# Amuc_1238 (MotA/TolQ/ExbB proton channel), Akkermansia muciniphila

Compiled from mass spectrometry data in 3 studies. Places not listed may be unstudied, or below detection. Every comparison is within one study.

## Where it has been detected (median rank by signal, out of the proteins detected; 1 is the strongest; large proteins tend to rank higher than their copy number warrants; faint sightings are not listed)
- cultured cells	no. 450 of 950 (2 studies, 250 to 640)
- feces (Mus musculus with Bacteroides caecimuris with Akkermansia muciniphila)	no. 2500 of 3900 (1 study)

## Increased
- added Akkermansia muciniphila vs Bacteroides caecimuris alone, in control mice, in feces of gnotobiotic mice colonized with Bacteroides caecimuris: quantified only in wild type, +Akkermansia (n=6)
- added Akkermansia muciniphila vs Bacteroides caecimuris alone, in Hsp60-deleted mice, in feces of gnotobiotic mice colonized with Bacteroides caecimuris: quantified only in Hsp60 deletion, +Akkermansia (n=6)